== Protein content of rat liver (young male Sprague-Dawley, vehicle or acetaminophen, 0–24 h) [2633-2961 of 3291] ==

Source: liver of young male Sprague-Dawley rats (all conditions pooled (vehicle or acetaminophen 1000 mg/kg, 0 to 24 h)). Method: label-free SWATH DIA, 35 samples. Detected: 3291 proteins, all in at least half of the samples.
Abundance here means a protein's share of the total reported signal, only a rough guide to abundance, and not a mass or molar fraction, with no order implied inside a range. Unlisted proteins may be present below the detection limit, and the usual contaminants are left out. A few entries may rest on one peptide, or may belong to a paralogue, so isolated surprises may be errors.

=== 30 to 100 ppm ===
- A0A0G2K7N7 (Uncharacterized protein)
- Agpat3 (1-acylglycerol-3-phosphate O-acyltransferase 3)
- Ahctf1 (AT hook-containing transcription factor 1)
- App (Amyloid-beta precursor protein)
- Aqr (RNA helicase aquarius)
- Arsb (Arylsulfatase B)
- Atg2b (Autophagy related 2B)
- Atp6v1c1 (V-type proton ATPase subunit C 1)
- Atp9a (Phospholipid-transporting ATPase)
- Atp9b (Probable phospholipid-transporting ATPase IIB)
- Crbn (Protein cereblon)
- Cybb (Cytochrome b-245 beta chain)
- Diaph2 (Diaphanous-related formin 2)
- Dnajc13 (DnaJ heat shock protein family (Hsp40) member C13)
- Dnmt1 (DNA (cytosine-5)-methyltransferase 1)
- Dync1li1 (Cytoplasmic dynein 1 light intermediate chain 1)
- Elac2 (Zinc phosphodiesterase ELAC protein 2)
- Enoph1 (Enolase-phosphatase E1)
- Golga2 (Golgin subfamily A member 2)
- Gsdmd (Gasdermin D)
- Hsd17b7 (3-keto-steroid reductase/17-beta-hydroxysteroid dehydrogenase 7)
- Ipo4 (Importin 4)
- Khnyn (KH and NYN domain-containing)
- Larp1b (La ribonucleoprotein 1B)
- Ldah (Lipid droplet-associated hydrolase)
- Lrrc47 (Leucine-rich repeat-containing 47)
- Man1a1 (alpha-1,2-Mannosidase)
- Marcks (Myristoylated alanine-rich C-kinase substrate)
- Mrpl41 (Large ribosomal subunit protein mL41)
- Mrpl45 (Mitochondrial ribosomal protein L45)
- Nucks1 (Nuclear ubiquitous casein and cyclin-dependent kinase substrate 1)
- Nudt19 (Acyl-coenzyme A diphosphatase NUDT19)
- Ostf1 (Osteoclast-stimulating factor 1)
- Pafah1b3 (Platelet-activating factor acetylhydrolase IB subunit alpha1)
- Pcyt1a (Choline-phosphate cytidylyltransferase A)
- Pds5a (Sister chromatid cohesion protein PDS5 homolog A)
- Polr2e (DNA-directed RNA polymerases I, II, and III subunit RPABC1)
- Prpf31 (Pre-mRNA-processing factor 31)
- Psip1 (PC4 and SFRS1-interacting protein)
- Pura (Transcriptional activator protein Pur-alpha)
- Reep6 (Receptor expression-enhancing protein 6)
- Sae1 (SUMO-activating enzyme subunit 1)
- Sec13 (Protein SEC13 homolog)
- Sil1 (Nucleotide exchange factor SIL1)
- Slc6a12 (Sodium- and chloride-dependent betaine transporter)
- Snap23 (Synaptosomal-associated protein 23)
- Snx21 (Sorting nexin family member 21)
- Srpk1 (SRSF protein kinase 1)
- Srrm1 (Serine and arginine repetitive matrix 1)
- Srsf4 (Serine and arginine-rich-splicing factor 4)
- Stard4 (StAR-related lipid transfer (START) domain containing 4 (Predicted))
- Stbd1 (Starch-binding domain-containing protein 1)
- Tram1 (Translocating chain-associated membrane protein 1)
- Trim5 (Tripartite motif-containing 5)
- Trir (Telomerase RNA component interacting RNase)
- Vps25 (Vacuolar protein-sorting-associated protein 25)
- Washc4 (WASH complex subunit 4)
- Wwp1 (E3 ubiquitin-protein ligase)
- Xpnpep3 (Xaa-Pro aminopeptidase 3)
- Zc3hav1 (Zinc finger CCCH-type antiviral protein 1)

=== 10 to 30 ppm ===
- Abcd1 (ATP-binding cassette sub-family D member 1)
- Abhd1 (Protein ABHD1)
- Abhd5 (1-acylglycerol-3-phosphate O-acyltransferase ABHD5)
- Acot4 (Acyl-CoA thioesterase 4)
- Acsf3 (Acyl-CoA synthetase family member 3)
- Adap2 (Arf-GAP with dual PH domain-containing protein 2)
- Adck5 (AarF domain-containing kinase 5)
- Ahsa2 (Activator of HSP90 ATPase homolog 2)
- Akt2 (RAC-beta serine/threonine-protein kinase)
- Aldoc (Fructose-bisphosphate aldolase C)
- Amy1a (Alpha-amylase)
- Ank1 (Ankyrin 1)
- Ankhd1 (Ankyrin repeat and KH domain-containing 1)
- Ankle2 (Ankyrin repeat and LEM domain-containing protein 2)
- Ankrd44 (Ankyrin repeat domain 44)
- Anp32b (Acidic leucine-rich nuclear phosphoprotein 32 family member B)
- Ap3s2 (Adaptor-related protein complex 3 subunit sigma 2)
- Araf (Serine/threonine-protein kinase A-Raf)
- Arl8b (ADP-ribosylation factor-like protein 8B)
- Arrb2 (Beta-arrestin-2)
- Asb8 (Ankyrin repeat and SOCS box protein 8)
- Atg3 (Ubiquitin-like-conjugating enzyme ATG3)
- Atp6v0c (V-type proton ATPase 16 kDa proteolipid subunit c)
- Atpaf1 (ATP synthase mitochondrial F1 complex assembly factor 1)
- Atxn2l (Ataxin 2-like)
- Bag6 (Large proline-rich protein BAG6)
- Bcas2 (Pre-mRNA-splicing factor SPF27)
- Bin2 (Bridging integrator 2)
- Bles03 (UPF0696 protein C11orf68 homolog)
- Brat1 (BRCA1-associated ATM activator 1)
- Capn1 (Calpain-1 catalytic subunit)
- Casp6 (Caspase-6)
- Casp7 (Caspase 7, isoform CRA_c)
- Cbfb (Core-binding factor subunit beta)
- Ccar1 (Cell division cycle and apoptosis regulator 1)
- Cd2bp2 (CD2 antigen (Cytoplasmic tail) binding protein 2 (Predicted), isoform CRA_a)
- Cd99 (CD99 molecule (Xg blood group))
- Cdc5l (Cell division cycle 5-like protein)
- Cdk5rap3 (CDK5 regulatory subunit-associated protein 3)
- Cenpv (Centromere protein V)
- Cers2 (Ceramide synthase 2)
- Ces2e (Pyrethroid hydrolase Ces2e)
- Ces2h (Carboxylic ester hydrolase)
- Chchd6 (MICOS complex subunit Mic25)
- Cisd3 (CDGSH iron sulfur domain 3)
- Clic1 (Chloride intracellular channel protein 1)
- Cmc1 (COX assembly mitochondrial protein)
- Cog1 (Conserved oligomeric Golgi complex subunit 1)
- Cog8 (Conserved oligomeric Golgi complex subunit 8)
- Col18a1 (Collagen type XVIII alpha 1 chain)
- Cox18 (Cytochrome c oxidase assembly factor COX18)
- Cpd (Carboxypeptidase D)
- Cpne3 (Copine 3)
- Crk (Adapter molecule crk)
- Ctbp1 (C-terminal-binding protein 1)
- Ctnnbl1 (Beta-catenin-like protein 1)
- Cul3 (Cullin-3)
- Cyp2c55 (Cytochrome P450 2C55)
- Cyp4a2 (Cytochrome P450 4A2)
- Czib (CXXC motif containing zinc binding protein)
- Dab2 (Disabled homolog 2)
- Derl1 (Derlin)
- Dglucy (D-glutamate cyclase)
- Dhrs13 (Dehydrogenase/reductase 13)
- Diablo (Diablo homolog, mitochondrial)
- Dis3 (DIS3 homolog, exosome endoribonuclease and 3'-5' exoribonuclease)
- Dnaja4 (DnaJ (Hsp40) homolog, subfamily A, member 4)
- Dnajb2 (DnaJ heat shock protein family (Hsp40) member B2)
- Dnajc1 (DnaJ heat shock protein family (Hsp40) member C1)
- Dnajc2 (DnaJ homolog subfamily C member 2)
- Dock7 (Dedicator of cytokinesis 7)
- Dpp9 (Dipeptidyl peptidase 9)
- Dpy19l3 (Dpy-19-like C-mannosyltransferase 3)
- Dtx3l (E3 ubiquitin-protein ligase)
- Dut (Deoxyuridine 5'-triphosphate nucleotidohydrolase)
- Dynll2 (Dynein light chain 2, cytoplasmic)
- Dynlrb1 (Dynein light chain roadblock-type 1)
- Ecsit (Evolutionarily conserved signaling intermediate in Toll pathway, mitochondrial)
- Eif2b2 (Translation initiation factor eIF2B subunit beta)
- Eif6 (Eukaryotic translation initiation factor 6)
- Epb41l2 (Erythrocyte membrane protein band 4.1-like 2)
- Erh (Enhancer of rudimentary homolog)
- Etfrf1 (Electron transfer flavoprotein regulatory factor 1)
- Exoc1 (Exocyst complex component 1)
- Ezr (Ezrin)
- Fech (Ferrochelatase)
- Flad1 (FAD synthase)
- Foxred1 (FAD-dependent oxidoreductase domain containing 1)
- Fuom (Fucose mutarotase-like)
- Furin (Furin)
- Gale (UDP-glucose 4-epimerase)
- Galk2 (N-acetylgalactosamine kinase)
- Gch1 (GTP cyclohydrolase 1)
- Gemin5 (Gem (nuclear organelle)-associated protein 5)
- Gnas (Guanine nucleotide-binding protein G(s) subunit alpha isoforms XLas)
- Gnpda1 (Glucosamine-6-phosphate isomerase)
- Gtf2e1 (Transcription initiation factor IIE subunit alpha)
- H1-0 (Histone H1.0)
- H2afx (Histone H2A)
- Hdac3 (Histone deacetylase 3)
- Heatr5a (HEAT repeat-containing 5A)
- Hnrnpdl (Heterogeneous nuclear ribonucleoprotein D-like)
- Hspb1 (Heat shock protein beta-1)
- Ighm (Immunoglobulin heavy constant mu)
- Ik (Protein Red)
- Ints3 (Integrator complex subunit 3)
- Ints4 (Integrator complex subunit 4)
- Itfg1 (T-cell immunomodulatory protein)
- Itga5 (Integrin alpha 5 (Mapped))
- Itgav (Integrin subunit alpha V)
- Itgb2 (Integrin beta)
- Iyd (Iodotyrosine deiodinase 1)
- Jmjd1c (Jumonji domain-containing 1C)
- Klc4 (Kinesin light chain 4)
- Kpna3 (Importin subunit alpha)
- L3hypdh (Trans-3-hydroxy-L-proline dehydratase)
- Ldhb (L-lactate dehydrogenase B chain)
- Lgals5 (Galectin-5)
- Lgals8 (Galectin-8)
- Lrrc40 (Leucine-rich repeat-containing 40)
- Lsm7 (LSM7 homolog, U6 small nuclear RNA and mRNA degradation-associated)
- M0R7E6 (Arsenite-resistance protein 2)
- Magt1 (Dolichyl-diphosphooligosaccharide--protein glycosyltransferase subunit MAGT1)
- Maip1 (m-AAA protease-interacting protein 1, mitochondrial)
- Man2b2 (Alpha-mannosidase)
- Map2k3 (Dual-specificity mitogen-activated protein kinase kinase 3-like)
- Map7 (Microtubule-associated protein 7)
- Mark3 (MAP/microtubule affinity-regulating kinase 3)
- Masp2 (Mannan-binding lectin serine protease 2)
- Mcl1 (Induced myeloid leukemia cell differentiation protein Mcl-1 homolog)
- Mcm5 (DNA helicase)
- Mesd (LRP chaperone MESD)
- Mmab (Corrinoid adenosyltransferase)
- Mon2 (Protein MON2 homolog)
- Mri1 (Methylthioribose-1-phosphate isomerase)
- Mrpl40 (Large ribosomal subunit protein mL40)
- Mrpl42 (Large ribosomal subunit protein mL42)
- Mrps17 (Mitochondrial ribosomal protein S17)
- Mrps18b (28S ribosomal protein S18-2, mitochondrial)
- Mrps23 (Mitochondrial ribosomal protein S23)
- Mrto4 (Ribosome assembly factor mrt4)
- Msrb2 (Methionine-R-sulfoxide reductase B2, mitochondrial)
- Mt-nd1 (NADH-ubiquinone oxidoreductase chain 1)
- Mta2 (Metastasis-associated 1 family, member 2)
- Mtrex (Mtr4 exosome RNA helicase)
- Mtss1 (MTSS I-BAR domain-containing 1)
- Naa11 (N-alpha-acetyltransferase 11)
- Naa35 (N-alpha-acetyltransferase 35, NatC auxiliary subunit)
- Nat1 (Arylamine N-acetyltransferase 1)
- Ndufb8 (NADH dehydrogenase [ubiquinone] 1 beta subcomplex subunit 8, mitochondrial)
- Ninj1 (Ninjurin-1)
- Nop2 (NOP2 nucleolar protein)
- Npc2 (Epididymal secretory protein E1)
- Ntpcr (Nucleoside-triphosphatase, cancer-related)
- Nudt7 (Nudix (Nucleoside diphosphate linked moiety X)-type motif 7 (Predicted), isoform CRA_d)
- Nudt8 (Nudix hydrolase 8)
- Nup153 (Nuclear pore complex protein Nup153)
- Osbpl11 (Oxysterol-binding protein)
- Osbpl2 (Oxysterol-binding protein)
- Oxa1l (OXA1L, mitochondrial inner membrane protein)
- P20759 (Ig gamma-1 chain C region)
- Pald1 (Phosphatase domain-containing, paladin 1)
- Pars2 (Probable proline--tRNA ligase, mitochondrial)
- Pcnp (PEST proteolytic signal-containing nuclear protein)
- Pde2a (cGMP-dependent 3',5'-cyclic phosphodiesterase)
- Pdxdc1 (Pyridoxal-dependent decarboxylase domain-containing 1)
- Pex14 (Peroxisomal membrane protein PEX14)
- Phyhd1 (Phytanoyl-CoA dioxygenase domain-containing protein 1)
- Pik3cb (Phosphatidylinositol 4,5-bisphosphate 3-kinase catalytic subunit beta isoform)
- Plod1 (Procollagen-lysine,2-oxoglutarate 5-dioxygenase 1)
- Polr3a (DNA-directed RNA polymerase subunit)
- Ppil2 (RING-type E3 ubiquitin transferase)
- Ppt1 (Palmitoyl-protein thioesterase 1)
- Prkaa1 (5'-AMP-activated protein kinase catalytic subunit alpha-1)
- Prkab1 (5'-AMP-activated protein kinase subunit beta-1)
- Prpf40a (Pre-mRNA processing factor 40 homolog A (Yeast) (Predicted))
- Prrc2a (Protein PRRC2A)
- Psmb10 (Proteasome subunit beta type-10)
- Pten (Phosphatidylinositol 3,4,5-trisphosphate 3-phosphatase and dual-specificity protein phosphatase PTEN)
- Ptgfrn (Prostaglandin F2 receptor negative regulator)
- Ptrh2 (Aminoacyl-tRNA hydrolase)
- Pum3 (Pumilio homolog 3)
- Pvr (PVR cell adhesion molecule)
- Pxdn (Peroxidase)
- Pyroxd2 (Pyridine nucleotide-disulfide oxidoreductase domain-containing protein 2)
- Rab2b (RAB2B, member RAS oncogene family)
- Rbbp4 (RB-binding protein 4, chromatin-remodeling factor)
- Rbbp9 (Serine hydrolase RBBP9)
- Rbm45 (RNA-binding protein 45)
- Rcc1 (LOC682908 protein)
- Rcc1l (RCC1-like)
- Rcn1 (Reticulocalbin 1)
- RGD1311345 (Queuosine salvage protein)
- Rpa1 (Replication protein A subunit)
- Rprd2 (Regulation of nuclear pre-mRNA domain-containing 2)
- Rrm1 (Ribonucleoside-diphosphate reductase)
- Rsu1 (Ras suppressor protein 1)
- Sart3 (Spliceosome-associated factor 3, U4/U6 recycling protein)
- Sbds (Ribosome maturation protein SBDS)
- Scd1 (Acyl-CoA desaturase 1)
- Sdf4 (45 kDa calcium-binding protein)
- Serpina10 (Protein Z-dependent protease inhibitor)
- Serpinb9
- Serpinf2 (Serpin family F member 2)
- Sf3b5 (Splicing factor 3B subunit 5)
- Sf3b6 (Splicing factor 3B, subunit 6)
- Sgf29 (SAGA-associated factor 29)
- Sh3bgrl (SH3 domain-binding glutamic acid-rich-like protein)
- Sh3bgrl3 (SH3 domain-binding glutamic acid-rich-like protein 3)
- Shank3 (SH3 and multiple ankyrin repeat domains protein 3)
- Sik3 (Non-specific serine/threonine protein kinase)
- Sirt5 (NAD-dependent protein deacylase sirtuin-5, mitochondrial)
- Slc39a14 (Solute carrier family 39 (Zinc transporter), member 14 (Predicted))
- Slco2a1 (Solute carrier organic anion transporter family member 2A1)
- Smarca4 (SWI/SNF-related matrix-associated actin-dependent regulator of chromatin subfamily A member 4)
- Smarca5 (SWI/SNF related, matrix associated, actin dependent regulator of chromatin, subfamily a, member 5 (Predicted), isoform CRA_a)
- Smarcc1 (SWI/SNF-related, matrix-associated, actin-dependent regulator of chromatin, subfamily c, member 1)
- Smim20 (Small integral membrane protein 20)
- Smpd1 (Sphingomyelin phosphodiesterase)
- Snrnp40 (Small nuclear ribonucleoprotein U5 subunit 40)
- Snrpb/Snrpn (Small nuclear ribonucleoprotein-associated protein B)
- Snx18 (Sorting nexin)
- Sra1 (Steroid receptor RNA activator 1)
- Stx12 (Syntaxin-12)
- Sumo2 (Small ubiquitin-related modifier 2)
- Sun2 (Sad1 and UNC84 domain-containing 2)
- Tamm41 (Phosphatidate cytidylyltransferase, mitochondrial)
- Taok3 (Serine/threonine-protein kinase TAO3)
- Tapt1 (Transmembrane anterior posterior transformation 1)
- Tars2 (Threonine--tRNA ligase, mitochondrial)
- Tfr2 (Transferrin receptor protein 2)
- Thoc6 (THO complex subunit 6 homolog)
- Tial1 (Tia1 cytotoxic granule-associated RNA-binding protein-like 1)
- Tinagl1 (Tubulointerstitial nephritis antigen-like)
- Tmem223 (Transmembrane protein 223)
- Tnpo1 (Transportin 1)
- Tor1aip2 (Torsin-1A-interacting protein 2)
- Tpcn1 (Two pore calcium channel protein 1)
- Tpd52 (Tumor protein D52)
- Tpm2 (Tropomyosin beta chain)
- Traf2 (TNF receptor-associated factor)
- Trappc4 (Trafficking protein particle complex subunit 4)
- Triobp (TRIO and F-actin-binding protein)
- Trmt112 (Multifunctional methyltransferase subunit TRM112-like protein)
- Ttc1 (Tetratricopeptide repeat domain 1)
- Ttll12 (Tubulin tyrosine ligase-like 12)
- U2af1 (RCG60540, isoform CRA_a)
- Ubap2l (RCG62582, isoform CRA_b)
- Ube2o (Ubiquitin-conjugating enzyme E2O)
- Ubxn6 (UBX domain protein 6)
- Usp47 (Ubiquitin-specific peptidase 47)
- Usp7 (Ubiquitin carboxyl-terminal hydrolase 7)
- Vkorc1l1 (Vitamin K epoxide reductase complex subunit 1-like protein 1)
- Vps4b (Vesicle-fusing ATPase)
- Vps51 (Vacuolar protein sorting-associated protein 51 homolog)
- Vti1b (Vesicle transport through interaction with t-SNAREs homolog 1B)
- Washc3 (Coiled-coil domain-containing protein 53)
- Wdr48 (USP1-associated factor 1)
- Wdr81 (WD repeat-containing protein 81)
- Xrn2 (5'-3' exoribonuclease)
- Ybx3 (Y-box-binding protein 3)
- Yif1a (Yip1 interacting factor homolog (S. cerevisiae))
- Ykt6 (Synaptobrevin homolog YKT6)
- Zbed5 (Zinc finger BED-type containing 5)
- Zbtb20 (Zinc finger and BTB domain containing 20 (Predicted), isoform CRA_c)
- Zdhhc5 (Palmitoyltransferase ZDHHC5)
- Zfp592 (Zinc finger protein 592)
- Zmpste24 (CAAX prenyl protease)
- Zyx (Zyxin)